Title: Chlorocebus sabaeus Phosphate transporter (SLC20A1)

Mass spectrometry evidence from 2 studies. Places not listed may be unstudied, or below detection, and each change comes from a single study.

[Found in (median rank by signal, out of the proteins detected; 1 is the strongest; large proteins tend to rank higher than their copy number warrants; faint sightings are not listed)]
- COS-7 cells [rank 3300 of 7900 (1 study)]
- Vero E6 cells (Chlorocebus sabaeus with Severe acute respiratory syndrome coronavirus 2) [rank 3800 of 6100 (1 study)]
- Vero E6 cells [rank 4200 of 6100 (1 study)]